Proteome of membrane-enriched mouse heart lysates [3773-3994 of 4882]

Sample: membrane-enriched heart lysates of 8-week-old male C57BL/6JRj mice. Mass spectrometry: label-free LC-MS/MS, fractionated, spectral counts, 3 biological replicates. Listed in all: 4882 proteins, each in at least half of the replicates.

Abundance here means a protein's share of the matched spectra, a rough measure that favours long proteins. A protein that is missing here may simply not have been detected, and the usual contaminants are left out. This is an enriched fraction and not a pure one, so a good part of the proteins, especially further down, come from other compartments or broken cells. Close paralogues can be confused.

{"gene": "Ehbp1", "accession": "Q69ZW3", "amount (ppm)": 21, "detected in": "3/3"}
{"gene": "Parp12", "accession": "Q8BZ20", "amount (ppm)": 21, "detected in": "2/3"}
{"gene": "Sulf2", "accession": "Q8CFG0", "amount (ppm)": 21, "detected in": "2/3"}
{"gene": "Tmem70", "accession": "Q921N7", "amount (ppm)": 21, "detected in": "3/3"}
{"gene": "Mtif3", "accession": "Q9CZD5", "amount (ppm)": 21, "detected in": "3/3"}
{"gene": "P01878", "accession": "P01878", "amount (ppm)": 21, "detected in": "3/3"}
{"gene": "Znrf2", "accession": "Q71FD5", "amount (ppm)": 21, "detected in": "3/3"}
{"gene": "Pals1", "accession": "Q9JLB2", "amount (ppm)": 21, "detected in": "3/3"}
{"gene": "Map7", "accession": "O88735", "amount (ppm)": 21, "detected in": "3/3"}
{"gene": "Arl15", "accession": "Q8BGR6", "amount (ppm)": 21, "detected in": "3/3"}
{"gene": "Tgtp1/Tgtp2", "accession": "Q62293", "amount (ppm)": 21, "detected in": "3/3"}
{"gene": "H2-Aa", "accession": "P14434", "amount (ppm)": 21, "detected in": "3/3"}
{"gene": "Higd2a", "accession": "Q9CQJ1", "amount (ppm)": 21, "detected in": "3/3"}
{"gene": "Hacd1", "accession": "Q9QY80", "amount (ppm)": 21, "detected in": "3/3"}
{"gene": "Srp19", "accession": "Q9D7A6", "amount (ppm)": 21, "detected in": "3/3"}
{"gene": "Abhd18", "accession": "Q8C1A9", "amount (ppm)": 21, "detected in": "3/3"}
{"gene": "Micall1", "accession": "Q8BGT6", "amount (ppm)": 21, "detected in": "3/3"}
{"gene": "Zyg11b", "accession": "Q3UFS0", "amount (ppm)": 21, "detected in": "3/3"}
{"gene": "Rbm22", "accession": "Q8BHS3", "amount (ppm)": 21, "detected in": "3/3"}
{"gene": "Mbd2", "accession": "Q9Z2E1", "amount (ppm)": 21, "detected in": "3/3"}
{"gene": "Ccdc124", "accession": "Q9D8X2", "amount (ppm)": 21, "detected in": "3/3"}
{"gene": "Arap1", "accession": "Q4LDD4", "amount (ppm)": 21, "detected in": "3/3"}
{"gene": "C2cd2", "accession": "E9Q3C1", "amount (ppm)": 21, "detected in": "3/3"}
{"gene": "Sympk", "accession": "Q80X82", "amount (ppm)": 21, "detected in": "3/3"}
{"gene": "Mast2", "accession": "Q60592", "amount (ppm)": 21, "detected in": "3/3"}
{"gene": "Mxra8", "accession": "Q9DBV4", "amount (ppm)": 21, "detected in": "3/3"}
{"gene": "Chmp3", "accession": "Q9CQ10", "amount (ppm)": 21, "detected in": "3/3"}
{"gene": "Camlg", "accession": "P49070", "amount (ppm)": 21, "detected in": "3/3"}
{"gene": "Pcbp4", "accession": "P57724", "amount (ppm)": 21, "detected in": "3/3"}
{"gene": "Zfr", "accession": "O88532", "amount (ppm)": 21, "detected in": "3/3"}
{"gene": "Cnpy3", "accession": "Q9DAU1", "amount (ppm)": 21, "detected in": "3/3"}
{"gene": "Mettl15", "accession": "Q9DCL4", "amount (ppm)": 21, "detected in": "3/3"}
{"gene": "Vps11", "accession": "Q91W86", "amount (ppm)": 20, "detected in": "3/3"}
{"gene": "Nars2", "accession": "Q8BGV0", "amount (ppm)": 20, "detected in": "3/3"}
{"gene": "Svip", "accession": "Q3UZP4", "amount (ppm)": 20, "detected in": "3/3"}
{"gene": "Trappc5", "accession": "Q9CQA1", "amount (ppm)": 20, "detected in": "3/3"}
{"gene": "Dnlz", "accession": "Q9D113", "amount (ppm)": 20, "detected in": "3/3"}
{"gene": "Xrcc6", "accession": "P23475", "amount (ppm)": 20, "detected in": "3/3"}
{"gene": "Il1rap", "accession": "Q61730", "amount (ppm)": 20, "detected in": "3/3"}
{"gene": "Abca7", "accession": "Q91V24", "amount (ppm)": 20, "detected in": "3/3"}
{"gene": "Dctn6", "accession": "Q9WUB4", "amount (ppm)": 20, "detected in": "3/3"}
{"gene": "Dmpk", "accession": "P54265", "amount (ppm)": 20, "detected in": "3/3"}
{"gene": "Snrpg", "accession": "P62309", "amount (ppm)": 20, "detected in": "3/3"}
{"gene": "Ccdc9b", "accession": "A3KGF9", "amount (ppm)": 20, "detected in": "3/3"}
{"gene": "Rell1", "accession": "Q8K2J7", "amount (ppm)": 20, "detected in": "3/3"}
{"gene": "Prx", "accession": "O55103", "amount (ppm)": 20, "detected in": "2/3"}
{"gene": "Septin5", "accession": "Q9Z2Q6", "amount (ppm)": 20, "detected in": "3/3"}
{"gene": "Dohh", "accession": "Q99LN9", "amount (ppm)": 20, "detected in": "3/3"}
{"gene": "Nudcd2", "accession": "Q9CQ48", "amount (ppm)": 20, "detected in": "3/3"}
{"gene": "Commd2", "accession": "Q8BXC6", "amount (ppm)": 20, "detected in": "3/3"}
{"gene": "Klhdc7a", "accession": "A2APT9", "amount (ppm)": 20, "detected in": "3/3"}
{"gene": "Mtss1", "accession": "Q8R1S4", "amount (ppm)": 20, "detected in": "3/3"}
{"gene": "Gng10", "accession": "Q9CXP8", "amount (ppm)": 20, "detected in": "3/3"}
{"gene": "Cfap54", "accession": "Q8C6S9", "amount (ppm)": 20, "detected in": "3/3"}
{"gene": "Hmgn2", "accession": "P09602", "amount (ppm)": 20, "detected in": "3/3"}
{"gene": "Pdgfra", "accession": "P26618", "amount (ppm)": 20, "detected in": "3/3"}
{"gene": "Ppp1r2", "accession": "Q9DCL8", "amount (ppm)": 20, "detected in": "3/3"}
{"gene": "Fgfr1op2", "accession": "Q9CRA9", "amount (ppm)": 20, "detected in": "3/3"}
{"gene": "Osbpl2", "accession": "Q8BX94", "amount (ppm)": 20, "detected in": "3/3"}
{"gene": "Arfrp1", "accession": "Q8BXL7", "amount (ppm)": 20, "detected in": "3/3"}
{"gene": "Lsm3", "accession": "P62311", "amount (ppm)": 20, "detected in": "3/3"}
{"gene": "Grb10", "accession": "Q60760", "amount (ppm)": 20, "detected in": "3/3"}
{"gene": "Rap2b", "accession": "P61226", "amount (ppm)": 20, "detected in": "3/3"}
{"gene": "Ctdsp1", "accession": "P58466", "amount (ppm)": 20, "detected in": "3/3"}
{"gene": "Xpnpep2", "accession": "B1AVD1", "amount (ppm)": 20, "detected in": "3/3"}
{"gene": "Dpysl4", "accession": "O35098", "amount (ppm)": 20, "detected in": "3/3"}
{"gene": "Mrpl20", "accession": "Q9CQL4", "amount (ppm)": 20, "detected in": "3/3"}
{"gene": "Trim16", "accession": "Q99PP9", "amount (ppm)": 20, "detected in": "3/3"}
{"gene": "Wdr91", "accession": "Q7TMQ7", "amount (ppm)": 20, "detected in": "3/3"}
{"gene": "Apoc4", "accession": "Q61268", "amount (ppm)": 20, "detected in": "3/3"}
{"gene": "Sart3", "accession": "Q9JLI8", "amount (ppm)": 20, "detected in": "3/3"}
{"gene": "Trio", "accession": "Q0KL02", "amount (ppm)": 20, "detected in": "3/3"}
{"gene": "Sec14l2", "accession": "Q99J08", "amount (ppm)": 20, "detected in": "3/3"}
{"gene": "Vma22", "accession": "Q8VE99", "amount (ppm)": 20, "detected in": "3/3"}
{"gene": "Myo1b", "accession": "P46735", "amount (ppm)": 20, "detected in": "3/3"}
{"gene": "Oxr1", "accession": "Q4KMM3", "amount (ppm)": 20, "detected in": "3/3"}
{"gene": "Stxbp2", "accession": "Q64324", "amount (ppm)": 20, "detected in": "3/3"}
{"gene": "Sirpa", "accession": "P97797", "amount (ppm)": 20, "detected in": "3/3"}
{"gene": "Slc14a1", "accession": "Q8VHL0", "amount (ppm)": 20, "detected in": "3/3"}
{"gene": "Hs1bp3", "accession": "Q3TC93", "amount (ppm)": 20, "detected in": "3/3"}
{"gene": "Uqcr11", "accession": "Q9CPX8", "amount (ppm)": 20, "detected in": "3/3"}
{"gene": "Crocc", "accession": "Q8CJ40", "amount (ppm)": 20, "detected in": "3/3"}
{"gene": "Adgre5", "accession": "Q9Z0M6", "amount (ppm)": 20, "detected in": "3/3"}
{"gene": "Kdsr", "accession": "Q6GV12", "amount (ppm)": 20, "detected in": "3/3"}
{"gene": "Aqr", "accession": "Q8CFQ3", "amount (ppm)": 20, "detected in": "3/3"}
{"gene": "Exoc6b", "accession": "A6H5Z3", "amount (ppm)": 20, "detected in": "3/3"}
{"gene": "Dpy30", "accession": "Q99LT0", "amount (ppm)": 20, "detected in": "3/3"}
{"gene": "Eif2s3y", "accession": "Q9Z0N2", "amount (ppm)": 20, "detected in": "3/3"}
{"gene": "Cyp2f2", "accession": "P33267", "amount (ppm)": 20, "detected in": "3/3"}
{"gene": "Rbpms2", "accession": "Q8VC52", "amount (ppm)": 20, "detected in": "3/3"}
{"gene": "Eef1akmt1", "accession": "Q9CY45", "amount (ppm)": 20, "detected in": "3/3"}
{"gene": "Ptrhd1", "accession": "D3Z4S3", "amount (ppm)": 20, "detected in": "3/3"}
{"gene": "Snrpc", "accession": "Q62241", "amount (ppm)": 20, "detected in": "3/3"}
{"gene": "Aaas", "accession": "P58742", "amount (ppm)": 20, "detected in": "3/3"}
{"gene": "Akap7", "accession": "Q7TN79", "amount (ppm)": 20, "detected in": "3/3"}
{"gene": "Dcaf7", "accession": "P61963", "amount (ppm)": 20, "detected in": "3/3"}
{"gene": "Cpsf6", "accession": "Q6NVF9", "amount (ppm)": 20, "detected in": "3/3"}
{"gene": "Tor3a", "accession": "Q9ER38", "amount (ppm)": 20, "detected in": "3/3"}
{"gene": "Xrcc5", "accession": "P27641", "amount (ppm)": 20, "detected in": "2/3"}
{"gene": "Fry", "accession": "E9Q8I9", "amount (ppm)": 20, "detected in": "3/3"}
{"gene": "Mrps33", "accession": "Q9D2R8", "amount (ppm)": 20, "detected in": "3/3"}
{"gene": "Lsm12", "accession": "Q9D0R8", "amount (ppm)": 20, "detected in": "3/3"}
{"gene": "Atg3", "accession": "Q9CPX6", "amount (ppm)": 20, "detected in": "3/3"}
{"gene": "Sap18", "accession": "O55128", "amount (ppm)": 20, "detected in": "3/3"}
{"gene": "Polr2e", "accession": "Q80UW8", "amount (ppm)": 20, "detected in": "3/3"}
{"gene": "Prpsap2", "accession": "Q8R574", "amount (ppm)": 20, "detected in": "3/3"}
{"gene": "Idi1", "accession": "P58044", "amount (ppm)": 20, "detected in": "3/3"}
{"gene": "Slc28a2", "accession": "O88627", "amount (ppm)": 20, "detected in": "3/3"}
{"gene": "Ppm1k", "accession": "Q8BXN7", "amount (ppm)": 20, "detected in": "3/3"}
{"gene": "Ctsl", "accession": "P06797", "amount (ppm)": 20, "detected in": "3/3"}
{"gene": "Dbn1", "accession": "Q9QXS6", "amount (ppm)": 20, "detected in": "3/3"}
{"gene": "Ctsf", "accession": "Q9R013", "amount (ppm)": 20, "detected in": "3/3"}
{"gene": "Wdr18", "accession": "Q4VBE8", "amount (ppm)": 20, "detected in": "3/3"}
{"gene": "Masp1", "accession": "P98064", "amount (ppm)": 20, "detected in": "3/3"}
{"gene": "Emilin2", "accession": "Q8K482", "amount (ppm)": 20, "detected in": "3/3"}
{"gene": "Tmem120a", "accession": "Q8C1E7", "amount (ppm)": 20, "detected in": "3/3"}
{"gene": "Apom", "accession": "Q9Z1R3", "amount (ppm)": 20, "detected in": "3/3"}
{"gene": "Nudt6", "accession": "Q8CH40", "amount (ppm)": 19, "detected in": "3/3"}
{"gene": "Nup160", "accession": "Q9Z0W3", "amount (ppm)": 19, "detected in": "3/3"}
{"gene": "Ikbkb", "accession": "O88351", "amount (ppm)": 19, "detected in": "3/3"}
{"gene": "Bola2", "accession": "Q8BGS2", "amount (ppm)": 19, "detected in": "3/3"}
{"gene": "Ltbp1", "accession": "Q8CG19", "amount (ppm)": 19, "detected in": "3/3"}
{"gene": "Lrrc40", "accession": "Q9CRC8", "amount (ppm)": 19, "detected in": "3/3"}
{"gene": "Wipi2", "accession": "Q80W47", "amount (ppm)": 19, "detected in": "3/3"}
{"gene": "Cox18", "accession": "Q8VC74", "amount (ppm)": 19, "detected in": "3/3"}
{"gene": "Ppp1r14a", "accession": "Q91VC7", "amount (ppm)": 19, "detected in": "3/3"}
{"gene": "Pin4", "accession": "Q9CWW6", "amount (ppm)": 19, "detected in": "3/3"}
{"gene": "Mettl9", "accession": "Q9EPL4", "amount (ppm)": 19, "detected in": "3/3"}
{"gene": "Xpo7", "accession": "Q9EPK7", "amount (ppm)": 19, "detected in": "3/3"}
{"gene": "Ate1", "accession": "Q9Z2A5", "amount (ppm)": 19, "detected in": "3/3"}
{"gene": "Sdf4", "accession": "Q61112", "amount (ppm)": 19, "detected in": "3/3"}
{"gene": "Mindy2", "accession": "Q6PDI6", "amount (ppm)": 19, "detected in": "3/3"}
{"gene": "Gga3", "accession": "Q8BMI3", "amount (ppm)": 19, "detected in": "3/3"}
{"gene": "Hnmt", "accession": "Q91VF2", "amount (ppm)": 19, "detected in": "3/3"}
{"gene": "Kel", "accession": "Q9EQF2", "amount (ppm)": 19, "detected in": "3/3"}
{"gene": "Ephb3", "accession": "P54754", "amount (ppm)": 19, "detected in": "3/3"}
{"gene": "Osbpl3", "accession": "Q9DBS9", "amount (ppm)": 19, "detected in": "2/3"}
{"gene": "Tmem41b", "accession": "Q8K1A5", "amount (ppm)": 19, "detected in": "2/3"}
{"gene": "Nop10", "accession": "Q9CQS2", "amount (ppm)": 19, "detected in": "2/3"}
{"gene": "Fibp", "accession": "Q9JI19", "amount (ppm)": 19, "detected in": "3/3"}
{"gene": "Spag7", "accession": "Q7TNE3", "amount (ppm)": 19, "detected in": "3/3"}
{"gene": "Lrrn4", "accession": "P59383", "amount (ppm)": 19, "detected in": "3/3"}
{"gene": "Akt1s1", "accession": "Q9D1F4", "amount (ppm)": 19, "detected in": "3/3"}
{"gene": "Tm9sf1", "accession": "Q9DBU0", "amount (ppm)": 19, "detected in": "3/3"}
{"gene": "Atp6v0a2", "accession": "P15920", "amount (ppm)": 19, "detected in": "2/3"}
{"gene": "Wdr44", "accession": "Q6NVE8", "amount (ppm)": 19, "detected in": "3/3"}
{"gene": "Hmgcs2", "accession": "P54869", "amount (ppm)": 19, "detected in": "3/3"}
{"gene": "Calcoco1", "accession": "Q8CGU1", "amount (ppm)": 19, "detected in": "3/3"}
{"gene": "Dnajc1", "accession": "Q61712", "amount (ppm)": 19, "detected in": "3/3"}
{"gene": "Brox", "accession": "Q8K2Q7", "amount (ppm)": 19, "detected in": "3/3"}
{"gene": "Retsat", "accession": "Q64FW2", "amount (ppm)": 19, "detected in": "3/3"}
{"gene": "Stam2", "accession": "O88811", "amount (ppm)": 19, "detected in": "3/3"}
{"gene": "Lsm8", "accession": "Q6ZWM4", "amount (ppm)": 19, "detected in": "3/3"}
{"gene": "Cdc40", "accession": "Q9DC48", "amount (ppm)": 19, "detected in": "3/3"}
{"gene": "Snrpb2", "accession": "Q9CQI7", "amount (ppm)": 19, "detected in": "3/3"}
{"gene": "Tubb4a", "accession": "Q9D6F9", "amount (ppm)": 19, "detected in": "3/3"}
{"gene": "Rnase4", "accession": "Q9JJH1", "amount (ppm)": 19, "detected in": "3/3"}
{"gene": "Atp2a1", "accession": "Q8R429", "amount (ppm)": 19, "detected in": "3/3"}
{"gene": "Tm2d2", "accession": "Q8R0I4", "amount (ppm)": 19, "detected in": "3/3"}
{"gene": "F13b", "accession": "Q07968", "amount (ppm)": 19, "detected in": "3/3"}
{"gene": "Tmed5", "accession": "Q9CXE7", "amount (ppm)": 19, "detected in": "3/3"}
{"gene": "Smarca4", "accession": "Q3TKT4", "amount (ppm)": 19, "detected in": "2/3"}
{"gene": "Ckmt1", "accession": "P30275", "amount (ppm)": 19, "detected in": "3/3"}
{"gene": "Evpl", "accession": "Q9D952", "amount (ppm)": 19, "detected in": "3/3"}
{"gene": "Ccdc6", "accession": "D3YZP9", "amount (ppm)": 19, "detected in": "3/3"}
{"gene": "Fcgr2", "accession": "P08101", "amount (ppm)": 19, "detected in": "3/3"}
{"gene": "Manba", "accession": "Q8K2I4", "amount (ppm)": 19, "detected in": "3/3"}
{"gene": "Nod1", "accession": "Q8BHB0", "amount (ppm)": 19, "detected in": "3/3"}
{"gene": "Dffa", "accession": "O54786", "amount (ppm)": 18, "detected in": "3/3"}
{"gene": "Myd88", "accession": "P22366", "amount (ppm)": 18, "detected in": "3/3"}
{"gene": "Ppp4c", "accession": "P97470", "amount (ppm)": 18, "detected in": "3/3"}
{"gene": "Tsc22d1", "accession": "P62500", "amount (ppm)": 18, "detected in": "3/3"}
{"gene": "Arhgef40", "accession": "Q3UPH7", "amount (ppm)": 18, "detected in": "3/3"}
{"gene": "Bmp2k", "accession": "Q91Z96", "amount (ppm)": 18, "detected in": "3/3"}
{"gene": "Ccdc167", "accession": "Q9D162", "amount (ppm)": 18, "detected in": "3/3"}
{"gene": "Bad", "accession": "Q61337", "amount (ppm)": 18, "detected in": "3/3"}
{"gene": "Prelid2", "accession": "Q0VBB0", "amount (ppm)": 18, "detected in": "3/3"}
{"gene": "Pitpnc1", "accession": "Q8K4R4", "amount (ppm)": 18, "detected in": "3/3"}
{"gene": "Poldip3", "accession": "Q8BG81", "amount (ppm)": 18, "detected in": "3/3"}
{"gene": "Stag3", "accession": "O70576", "amount (ppm)": 18, "detected in": "3/3"}
{"gene": "Ptdss2", "accession": "Q9Z1X2", "amount (ppm)": 18, "detected in": "3/3"}
{"gene": "Nsun4", "accession": "Q9CZ57", "amount (ppm)": 18, "detected in": "2/3"}
{"gene": "Scgb1a1", "accession": "Q06318", "amount (ppm)": 18, "detected in": "2/3"}
{"gene": "Cpn1", "accession": "Q9JJN5", "amount (ppm)": 18, "detected in": "2/3"}
{"gene": "Kifc3", "accession": "O35231", "amount (ppm)": 18, "detected in": "3/3"}
{"gene": "Irgq", "accession": "Q8VIM9", "amount (ppm)": 18, "detected in": "3/3"}
{"gene": "Bak1", "accession": "O08734", "amount (ppm)": 18, "detected in": "3/3"}
{"gene": "Armh3", "accession": "Q6PD19", "amount (ppm)": 18, "detected in": "3/3"}
{"gene": "Tead1", "accession": "P30051", "amount (ppm)": 18, "detected in": "3/3"}
{"gene": "Acsl3", "accession": "Q9CZW4", "amount (ppm)": 18, "detected in": "3/3"}
{"gene": "Gpc6", "accession": "Q9R087", "amount (ppm)": 18, "detected in": "3/3"}
{"gene": "Sptlc1", "accession": "O35704", "amount (ppm)": 18, "detected in": "3/3"}
{"gene": "Dynlt3", "accession": "P56387", "amount (ppm)": 18, "detected in": "3/3"}
{"gene": "Brd4", "accession": "Q9ESU6", "amount (ppm)": 18, "detected in": "3/3"}
{"gene": "Itpr2", "accession": "Q9Z329", "amount (ppm)": 18, "detected in": "3/3"}
{"gene": "Cers2", "accession": "Q924Z4", "amount (ppm)": 18, "detected in": "3/3"}
{"gene": "Sec61g", "accession": "P60060", "amount (ppm)": 18, "detected in": "3/3"}
{"gene": "Slc38a10", "accession": "Q5I012", "amount (ppm)": 18, "detected in": "3/3"}
{"gene": "Trappc12", "accession": "Q8K2L8", "amount (ppm)": 18, "detected in": "3/3"}
{"gene": "Dnm1", "accession": "P39053", "amount (ppm)": 18, "detected in": "3/3"}
{"gene": "Pde3a", "accession": "Q9Z0X4", "amount (ppm)": 18, "detected in": "3/3"}
{"gene": "Ciao2b", "accession": "Q9D187", "amount (ppm)": 18, "detected in": "3/3"}
{"gene": "Adissp", "accession": "Q9D1K7", "amount (ppm)": 18, "detected in": "3/3"}
{"gene": "Nkiras2", "accession": "Q9CR56", "amount (ppm)": 18, "detected in": "3/3"}
{"gene": "Agfg2", "accession": "Q80WC7", "amount (ppm)": 18, "detected in": "3/3"}
{"gene": "Eef1e1", "accession": "Q9D1M4", "amount (ppm)": 18, "detected in": "3/3"}
{"gene": "Tfeb", "accession": "Q9R210", "amount (ppm)": 18, "detected in": "3/3"}
{"gene": "Exoc6", "accession": "Q8R313", "amount (ppm)": 18, "detected in": "3/3"}
{"gene": "Grk5/Grk6", "accession": "Q8VEB1", "amount (ppm)": 18, "detected in": "3/3"}
{"gene": "Lgalsl", "accession": "Q8VED9", "amount (ppm)": 18, "detected in": "3/3"}
{"gene": "Slc25a32", "accession": "Q8BMG8", "amount (ppm)": 18, "detected in": "3/3"}
{"gene": "Eif1ax/Eif1a", "accession": "Q8BMJ3", "amount (ppm)": 18, "detected in": "3/3"}
{"gene": "Prnp", "accession": "P04925", "amount (ppm)": 18, "detected in": "3/3"}
{"gene": "Tcea3", "accession": "P23881", "amount (ppm)": 18, "detected in": "3/3"}
{"gene": "Plbd2", "accession": "Q3TCN2", "amount (ppm)": 18, "detected in": "3/3"}
{"gene": "Tmem63a", "accession": "Q91YT8", "amount (ppm)": 18, "detected in": "3/3"}
{"gene": "Tmco1", "accession": "Q921L3", "amount (ppm)": 18, "detected in": "3/3"}
{"gene": "Snrpe", "accession": "P62305", "amount (ppm)": 18, "detected in": "3/3"}
{"gene": "Mrps18c", "accession": "Q8R2L5", "amount (ppm)": 18, "detected in": "3/3"}
{"gene": "Mocs3", "accession": "A2BDX3", "amount (ppm)": 18, "detected in": "3/3"}
{"gene": "Fbxo7", "accession": "Q3U7U3", "amount (ppm)": 18, "detected in": "3/3"}
{"gene": "Smpd4", "accession": "Q6ZPR5", "amount (ppm)": 18, "detected in": "3/3"}